Kinase-dead ULK1-K46I versus wild-type ULK1 proximity labelling at mitochondria in human U2OS cells [1-241 of 483]

ULK1 is the kinase that initiates autophagy. The K46I mutation destroys its catalytic activity while keeping the protein able to assemble with its partners. Both forms were fused to the peroxidase APEX2 and an FKBP tag and recruited with rapalog to mitochondria through an FRB bait carrying the FIS1 outer-membrane anchor. Neighbouring proteins were biotinylated during a short biotin-phenol and hydrogen peroxide pulse and purified on streptavidin.

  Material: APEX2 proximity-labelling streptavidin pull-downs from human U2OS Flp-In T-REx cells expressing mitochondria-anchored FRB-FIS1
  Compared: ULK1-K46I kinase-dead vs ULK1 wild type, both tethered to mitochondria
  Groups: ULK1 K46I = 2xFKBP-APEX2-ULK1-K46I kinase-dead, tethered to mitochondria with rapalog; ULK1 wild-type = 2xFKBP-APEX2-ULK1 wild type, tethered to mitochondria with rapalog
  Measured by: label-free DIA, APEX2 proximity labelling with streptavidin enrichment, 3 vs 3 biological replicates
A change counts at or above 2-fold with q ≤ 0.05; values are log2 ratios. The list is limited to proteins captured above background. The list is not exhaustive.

Of 5912 proteins compared, 302 were higher and 181 lower in “ULK1 K46I” than in “ULK1 wild-type”.

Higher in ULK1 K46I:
PPP1R15B (Protein phosphatase 1 regulatory subunit 15B): +4.6, q=0.0002; CLSTN1 (Calsyntenin-1): +4.1, q=8e-05; FAR2 (Fatty acyl-CoA reductase 2): +3.6, q=0.0002; BNIP3 (BCL2/adenovirus E1B 19 kDa protein-interacting protein 3): +3.3, q=7e-05; ANXA1 (Annexin A1): +3.3, q=8e-05; NDUFAF2 (NADH dehydrogenase [ubiquinone] 1 alpha subcomplex assembly factor 2): +3.1, q=0.002; APLP2 (Amyloid beta precursor like protein 2): +2.9, q=8e-05; CCDC136 (Coiled-coil domain-containing protein 136): +2.6, q=0.0002; CLCC1 (Chloride channel CLIC-like protein 1): +2.6, q=7e-05; ECE1 (Endothelin-converting enzyme 1): +2.6, q=7e-05; FUNDC2 (FUN14 domain-containing protein 2): +2.6, q=0.0002; EXPH5 (Exophilin-5): +2.5, q=0.0002; TIMM17A (Mitochondrial import inner membrane translocase subunit Tim17-A): +2.5, q=0.0001.
CPD (Carboxypeptidase D): +2.4, q=7e-05; NDUFS5 (NADH dehydrogenase [ubiquinone] iron-sulfur protein 5): +2.4, q=0.0004; PEX13 (Peroxisomal membrane protein PEX13): +2.3, q=0.0004; RRBP1 (Ribosome-binding protein 1): +2.3, q=0.0002; SLC5A6 (Sodium-dependent multivitamin transporter): +2.3, q=0.0001; STING1 (Stimulator of interferon genes protein): +2.3, q=0.0002; NDUFB10 (NADH dehydrogenase [ubiquinone] 1 beta subcomplex subunit 10): +2.3, q=0.0001; LIFR (Leukemia inhibitory factor receptor): +2.2, q=0.002; CDR2 (Cerebellar degeneration-related protein 2): +2.2, q=0.0001; DIXDC1 (Dixin): +2.2, q=0.0003; PNPLA7 (Patatin-like phospholipase domain-containing protein 7): +2.2, q=0.002; TMEM135 (Transmembrane protein 135): +2.2, q=0.0004; TMEM131 (Transmembrane protein 131): +2.2, q=0.0001.
COLEC12 (Collectin-12): +2.2, q=0.0002; NDUFB7 (NADH dehydrogenase [ubiquinone] 1 beta subcomplex subunit 7): +2.2, q=0.0004; METTL9 (Protein-L-histidine N-pros-methyltransferase): +2.2, q=0.0003; AKAP1 (A-kinase anchor protein 1, mitochondrial): +2.2, q=0.0001; HMGCR (3-hydroxy-3-methylglutaryl-coenzyme A reductase): +2.2, q=0.0007; MTHFR (Methylenetetrahydrofolate reductase (NADPH)): +2.2, q=0.0002; ZFYVE16 (Zinc finger FYVE domain-containing protein 16): +2.1, q=9e-05; LPCAT2 (Lysophosphatidylcholine acyltransferase 2): +2.1, q=0.0001; BAX (Apoptosis regulator BAX): +2.1, q=0.0004; TMEM131L (Transmembrane protein 131-like): +2.1, q=0.0002; ABHD6 (Monoacylglycerol lipase ABHD6): +2.1, q=0.0001; NCSTN (Nicastrin): +2.1, q=0.0002; LARP4 (La-related protein 4): +2.0, q=8e-05.
RSPRY1 (RING finger and SPRY domain-containing protein 1): +2.0, q=0.001; NDUFB11 (NADH dehydrogenase [ubiquinone] 1 beta subcomplex subunit 11, mitochondrial): +2.0, q=0.0006; COX6C (Cytochrome c oxidase subunit 6C): +2.0, q=0.008; KTN1 (Kinectin): +2.0, q=0.0002; LIMCH1 (LIM and calponin homology domains-containing protein 1): +2.0, q=0.0001; PEX3 (Peroxisomal biogenesis factor 3): +2.0, q=0.0003; INF2 (Inverted formin-2): +2.0, q=0.0001; MTFR2 (Mitochondrial fission regulator 2): +2.0, q=0.0001; PEX6 (Peroxisomal ATPase PEX6): +2.0, q=0.0002; PEX11B (Peroxisomal membrane protein 11B): +2.0, q=0.0004; LRIG1 (Leucine-rich repeats and immunoglobulin-like domains protein 1): +2.0, q=0.0002; SEC16A (Protein transport protein Sec16A): +2.0, q=0.0001; HSBP1 (Heat shock factor-binding protein 1): +1.9, q=0.001.
ACBD5 (Acyl-CoA-binding domain-containing protein 5): +1.9, q=0.0002; YIF1B (Protein YIF1B): +1.9, q=0.0006; CYC1 (Cytochrome c1, heme protein, mitochondrial): +1.9, q=0.002; CYB5B (Cytochrome b5 type B): +1.9, q=0.0002; DNAJB14 (DnaJ homolog subfamily B member 14): +1.9, q=0.0002; MAVS (Mitochondrial antiviral-signaling protein): +1.9, q=0.0002; OCIAD1 (OCIA domain-containing protein 1): +1.9, q=0.0001; PBXIP1 (Pre-B-cell leukemia transcription factor-interacting protein 1): +1.9, q=0.0002; PEX1 (Peroxisomal ATPase PEX1): +1.9, q=0.0002; RB1CC1 (RB1-inducible coiled-coil protein 1): +1.9, q=0.0004; PEX26 (Peroxisome assembly protein 26): +1.9, q=0.001; CISD1 (CDGSH iron-sulfur domain-containing protein 1): +1.9, q=0.0002; REEP3 (Receptor expression-enhancing protein 3): +1.9, q=0.0001.
STIM2 (Stromal interaction molecule 2): +1.9, q=0.0001; ATF6 (Cyclic AMP-dependent transcription factor ATF-6 alpha): +1.9, q=0.0001; GDAP1 (Ganglioside-induced differentiation-associated protein 1): +1.9, q=0.0002; FAR1 (Fatty acyl-CoA reductase 1): +1.9, q=0.0002; DBN1 (Drebrin): +1.9, q=0.0003; FKBP8 (Peptidyl-prolyl cis-trans isomerase FKBP8): +1.8, q=0.0002; TYW1 (S-adenosyl-L-methionine-dependent tRNA 4-demethylwyosine synthase TYW1): +1.8, q=0.0002; CLMN (Calmin): +1.8, q=0.0001; VMA12 (Vacuolar ATPase assembly protein VMA12): +1.8, q=0.0001; SLC4A2 (Anion exchange protein 2): +1.8, q=0.0001; ATG13 (Autophagy-related protein 13): +1.8, q=0.0004; GLG1 (Golgi apparatus protein 1): +1.8, q=0.001; YME1L1 (ATP-dependent zinc metalloprotease YME1L1): +1.8, q=0.0002.
TOMM20 (Mitochondrial import receptor subunit TOM20 homolog): +1.8, q=0.001; CNST (Consortin): +1.8, q=0.001; CCPG1 (Cell cycle progression protein 1): +1.8, q=0.0003; TIMMDC1 (Complex I assembly factor TIMMDC1, mitochondrial): +1.8, q=0.0004; MIA3 (Transport and Golgi organization protein 1 homolog): +1.8, q=0.0001; CYCS (Cytochrome c): +1.8, q=0.0001; ADAMTS5 (A disintegrin and metalloproteinase with thrombospondin motifs 5): +1.8, q=0.0006; LAMP1 (Lysosome-associated membrane glycoprotein 1): +1.8, q=0.0003; VTI1B (Vesicle transport through interaction with t-SNAREs homolog 1B): +1.8, q=0.0001; CEP85L (Centrosomal protein of 85 kDa-like): +1.8, q=0.0002; PEX14 (Peroxisomal membrane protein PEX14): +1.7, q=0.0004; MRPL20 (Large ribosomal subunit protein bL20m): +1.7, q=0.0002; ESYT1 (Extended synaptotagmin-1): +1.7, q=0.0004.
ATP5F1B (ATP synthase F(1) complex subunit beta, mitochondrial): +1.7, q=0.0007; CYLD (Ubiquitin carboxyl-terminal hydrolase CYLD): +1.7, q=0.0003; RETSAT (All-trans-retinol 13,14-reductase): +1.7, q=0.0004; TMX2 (Thioredoxin-related transmembrane protein 2): +1.7, q=0.0003; PDE3B (cGMP-inhibited 3',5'-cyclic phosphodiesterase 3B): +1.7, q=0.0008; ATAD3B (ATPase family AAA domain-containing protein 3B): +1.7, q=0.0002; ANXA2 (Annexin A2): +1.7, q=0.0001; CEP72 (Centrosomal protein of 72 kDa): +1.7, q=0.0003; ATP6V0D1 (V-type proton ATPase subunit d 1): +1.7, q=0.0002; CPNE8 (Copine-8): +1.7, q=0.0001; KLHL9 (Kelch-like protein 9): +1.6, q=0.0002; FAM177A1 (Protein FAM177A1): +1.6, q=0.0003.

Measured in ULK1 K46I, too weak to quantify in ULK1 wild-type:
PEX12 (Peroxisome assembly protein 12): 3/3 replicates; EXT2 (Exostosin-2): 3/3 replicates; CLCN7 (H(+)/Cl(-) exchange transporter 7): 3/3 replicates; ANGEL1 (Protein angel homolog 1): 3/3 replicates; IFITM2 (Interferon-induced transmembrane protein 2): 3/3 replicates; GRAMD2B (GRAM domain-containing protein 2B): 3/3 replicates; RHBDF2 (Inactive rhomboid protein 2): 3/3 replicates.

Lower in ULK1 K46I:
PTGS2 (Prostaglandin G/H synthase 2): -3.4, q=9e-05; CSRP1 (Cysteine and glycine-rich protein 1): -2.8, q=0.0002; EIF4EBP1 (Eukaryotic translation initiation factor 4E-binding protein 1): -2.6, q=0.0001; KBTBD8 (Kelch repeat and BTB domain-containing protein 8): -2.2, q=0.004; PHPT1 (14 kDa phosphohistidine phosphatase): -2.1, q=0.001; ASNS (Asparagine synthetase [glutamine-hydrolyzing]): -2.0, q=7e-05; TRO (Trophinin): -2.0, q=0.0003; DCTD (Deoxycytidylate deaminase): -1.9, q=0.0005; PTER (N-acetyltaurine hydrolase): -1.9, q=0.0002; ADSL (Adenylosuccinate lyase): -1.9, q=0.0002; TRIM36 (E3 ubiquitin-protein ligase TRIM36): -1.8, q=0.0002; SCRN1 (Secernin-1): -1.8, q=0.002; ARPP19 (cAMP-regulated phosphoprotein 19): -1.7, q=0.0001; PPP2R1B (Serine/threonine-protein phosphatase 2A 65 kDa regulatory subunit A beta isoform): -1.7, q=0.0003; TMEM263 (Transmembrane protein 263): -1.7, q=0.0003; NENF (Neudesin): -1.7, q=0.0002; PPP1R15A (Protein phosphatase 1 regulatory subunit 15A): -1.7, q=0.0002; MAPK14 (Mitogen-activated protein kinase 14): -1.7, q=0.0007; GNPDA2 (Glucosamine-6-phosphate deaminase 2): -1.6, q=0.0003; PDXK (Pyridoxal kinase): -1.6, q=0.009; UGP2 (UTP--glucose-1-phosphate uridylyltransferase): -1.6, q=0.0003; SH3BGRL (Adapter SH3BGRL): -1.6, q=0.003; GPCPD1 (Glycerophosphocholine phosphodiesterase GPCPD1): -1.6, q=0.0003; TRMT5 (tRNA (guanine(37)-N(1))-methyltransferase): -1.6, q=0.0005.
TTLL12 (Tubulin--tyrosine ligase-like protein 12): -1.6, q=0.0002; IDH1 (Isocitrate dehydrogenase [NADP] cytoplasmic): -1.6, q=0.0006; ANKRD40 (Ankyrin repeat domain-containing protein 40): -1.6, q=0.0006; TPD52L1 (Tumor protein D53): -1.6, q=0.0003; BLVRB (Flavin reductase (NADPH)): -1.6, q=0.008; PGD (6-phosphogluconate dehydrogenase, decarboxylating): -1.5, q=0.0002; PFKL (ATP-dependent 6-phosphofructokinase, liver type): -1.5, q=0.002; PITPNA (Phosphatidylinositol transfer protein alpha isoform): -1.5, q=0.04; PSMA1 (Proteasome subunit alpha type-1): -1.5, q=0.0001; GNPDA1 (Glucosamine-6-phosphate deaminase 1): -1.5, q=0.0002; ARG1 (Arginase-1): -1.5, q=0.008; LPIN1 (Phosphatidate phosphatase LPIN1): -1.5, q=0.0005; YOD1 (Ubiquitin thioesterase OTU1): -1.5, q=0.002; IFRD1 (Interferon-related developmental regulator 1): -1.4, q=0.0002; RMI2 (RecQ-mediated genome instability protein 2): -1.4, q=0.0003; PHGDH (D-3-phosphoglycerate dehydrogenase): -1.4, q=0.0002; RPL37 (Large ribosomal subunit protein eL37): -1.4, q=0.002; ECPAS (Proteasome adapter and scaffold protein ECM29): -1.4, q=0.0005; GARS1 (Glycine--tRNA ligase): -1.4, q=0.0001; DIAPH2 (Protein diaphanous homolog 2): -1.4, q=0.0006; PPP6R2 (Serine/threonine-protein phosphatase 6 regulatory subunit 2): -1.4, q=0.0005; CLIP1 (CAP-Gly domain-containing linker protein 1): -1.4, q=0.0002; WARS1 (Tryptophan--tRNA ligase, cytoplasmic): -1.4, q=0.0002; HYPK (Huntingtin-interacting protein K): -1.4, q=0.0003.
SEPSECS (O-phosphoseryl-tRNA(Sec) selenium transferase): -1.4, q=0.0008; CBS (Cystathionine beta-synthase): -1.4, q=0.0003; SMG9 (Nonsense-mediated mRNA decay factor SMG9): -1.3, q=0.0004; GET4 (Golgi to ER traffic protein 4 homolog): -1.3, q=0.0002; IDI1 (Isopentenyl-diphosphate Delta-isomerase 1): -1.3, q=0.0008; PCCB (Propionyl-CoA carboxylase beta chain, mitochondrial): -1.3, q=0.02; KIF11 (Kinesin-like protein KIF11): -1.3, q=0.0002; AARSD1 (Alanyl-tRNA editing protein Aarsd1): -1.3, q=0.0003; TPD52L2 (Tumor protein D54): -1.3, q=0.0007; ENSA (Alpha-endosulfine): -1.3, q=0.0004; VPS50 (Syndetin): -1.3, q=0.0006; DDI2 (Protein DDI1 homolog 2): -1.3, q=0.0001; VPS25 (Vacuolar protein-sorting-associated protein 25): -1.3, q=0.003; ZNFX1 (NFX1-type zinc finger-containing protein 1): -1.3, q=0.0003; GAN (Gigaxonin): -1.3, q=0.001; ADO (2-aminoethanethiol dioxygenase): -1.3, q=0.001; PITPNB (Phosphatidylinositol transfer protein beta isoform): -1.3, q=0.0003; TUBGCP3 (Gamma-tubulin complex component 3): -1.3, q=0.0004; RRM2B (Ribonucleoside-diphosphate reductase subunit M2 B): -1.3, q=0.0008; IARS1 (Isoleucine--tRNA ligase, cytoplasmic): -1.3, q=0.001; ACLY (ATP-citrate synthase): -1.3, q=0.0003; KLC4 (Kinesin light chain 4): -1.3, q=0.0003; DNPEP (Aspartyl aminopeptidase): -1.3, q=0.0003; LARP6 (La-related protein 6): -1.3, q=0.0003.
TARS1 (Threonine--tRNA ligase 1, cytoplasmic): -1.2, q=0.0005; CCHCR1 (Coiled-coil alpha-helical rod protein 1): -1.2, q=0.0005; HEXA (Beta-hexosaminidase subunit alpha): -1.2, q=0.03; ELP3 (Elongator complex protein 3): -1.2, q=0.0004; CTPS2 (CTP synthase 2): -1.2, q=0.0002; FAM83G (Protein FAM83G): -1.2, q=0.001; EEF1E1 (Eukaryotic translation elongation factor 1 epsilon-1): -1.2, q=0.002; AMOTL2 (Angiomotin-like protein 2): -1.2, q=0.0004; CKB (Creatine kinase B-type): -1.2, q=0.002; HROB (Homologous recombination OB-fold protein): -1.2, q=0.002; WDR37 (WD repeat-containing protein 37): -1.2, q=0.005; RELCH (RAB11-binding protein RELCH): -1.2, q=0.0008; C5orf34 (Uncharacterized protein C5orf34): -1.2, q=0.002; VCL (Vinculin): -1.2, q=0.0002; XPO7 (Exportin-7): -1.2, q=0.0004; RPS6KA1 (Ribosomal protein S6 kinase alpha-1): -1.2, q=0.0003; CARS1 (Cysteine--tRNA ligase, cytoplasmic): -1.2, q=0.0003; PITHD1 (PITH domain-containing protein 1): -1.2, q=0.01; GCN1 (Stalled ribosome sensor GCN1): -1.2, q=0.0004; GLUL (Glutamine synthetase): -1.2, q=0.0004; IKBKB (Inhibitor of nuclear factor kappa-B kinase subunit beta): -1.2, q=0.0004; CTPS1 (CTP synthase 1): -1.2, q=0.0002; NIT1 (Deaminated glutathione amidase): -1.2, q=0.0009; MARS1 (Methionine--tRNA ligase, cytoplasmic): -1.2, q=0.0004.
LDHB (L-lactate dehydrogenase B chain): -1.2, q=0.001; PAIP2B (Polyadenylate-binding protein-interacting protein 2B): -1.2, q=0.003; RP9 (Retinitis pigmentosa 9 protein): -1.2, q=0.0004; NT5C2 (Cytosolic purine 5'-nucleotidase): -1.2, q=0.002; ULK3 (Serine/threonine-protein kinase ULK3): -1.2, q=0.0004; SNX24 (Sorting nexin-24): -1.2, q=0.0007; LIMK2 (LIM domain kinase 2): -1.2, q=0.01.

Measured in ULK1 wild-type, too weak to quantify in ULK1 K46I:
MOCS3 (Adenylyltransferase and sulfurtransferase MOCS3): 3/3 replicates; MAP2 (Microtubule-associated protein 2): 3/3 replicates; LPIN2 (Phosphatidate phosphatase LPIN2): 3/3 replicates; IFIT3 (Interferon-induced protein with tetratricopeptide repeats 3): 3/3 replicates; TNFAIP3 (Tumor necrosis factor alpha-induced protein 3): 3/3 replicates; PAAF1 (Proteasomal ATPase-associated factor 1): 3/3 replicates; ANXA3 (Annexin A3): 3/3 replicates; ZBED3 (Zinc finger BED domain-containing protein 3): 3/3 replicates; SHROOM1 (Protein Shroom1): 3/3 replicates; IFIT2 (Interferon-induced protein with tetratricopeptide repeats 2): 3/3 replicates; GALK2 (N-acetylgalactosamine kinase): 3/3 replicates; SESN2 (Sestrin-2): 3/3 replicates; EML3 (Echinoderm microtubule-associated protein-like 3): 3/3 replicates; APOBEC3F (DNA dC->dU-editing enzyme APOBEC-3F): 3/3 replicates; PDE6D (Retinal rod rhodopsin-sensitive cGMP 3',5'-cyclic phosphodiesterase subunit delta): 3/3 replicates; PSPH (Phosphoserine phosphatase): 3/3 replicates; FBXO6 (F-box only protein 6): 3/3 replicates; AKNA (Microtubule organization protein AKNA): 3/3 replicates; MTRR (Methionine synthase reductase): 3/3 replicates; TBC1D8B (TBC1 domain family member 8B): 3/3 replicates; NUDT15 (Nucleotide triphosphate diphosphatase NUDT15): 3/3 replicates; ATG4C (Cysteine protease ATG4C): 3/3 replicates; PLK4 (Serine/threonine-protein kinase PLK4): 3/3 replicates; HEATR5A (HEAT repeat-containing protein 5A): 3/3 replicates.
CLIP2 (CAP-Gly domain-containing linker protein 2): 3/3 replicates; RBBP9 (Serine hydrolase RBBP9): 3/3 replicates; KIF16B (Kinesin-like protein KIF16B): 3/3 replicates; GNS (N-acetylglucosamine-6-sulfatase): 3/3 replicates.

Membrane and membrane-associated proteins of mitochondria, peroxisomes and the ER are labelled more by the kinase-dead form. Examples are the mitophagy receptor BNIP3, complex I subunits (NDUFB10, NDUFS5, NDUFB7), PEX13, PEX1, RRBP1 and RTN3, consistent with inactive ULK1 staying longer at membranes. On the wild-type side several stress- and interferon-induced proteins are higher or only detected there, such as ASNS, SESN2, PPP1R15A, TNFAIP3, IFIT2 and IFIT3. These may reflect a response to active ULK1, or expression differences between the two separately selected stable lines, rather than proximity to ULK1.